chitinase (CNAG_03412) in Cryptococcus neoformans

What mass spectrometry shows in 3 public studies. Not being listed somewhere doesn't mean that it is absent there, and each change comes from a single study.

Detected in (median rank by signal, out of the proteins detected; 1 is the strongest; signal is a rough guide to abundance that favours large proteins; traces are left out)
* cultured cells [#1300 of 3500 (2 studies, 1200 to 1400)]

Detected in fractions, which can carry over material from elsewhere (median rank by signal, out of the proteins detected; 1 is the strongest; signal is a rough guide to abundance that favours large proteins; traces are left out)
* cultured cells, cytoplasm [#180 of 820 (1 study)]

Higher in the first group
* DMEM at 37°C and 5% CO2 vs YPD at 30°C, wild type — Cryptococcus neoformans KN99 cells — 2.2-fold (n=4)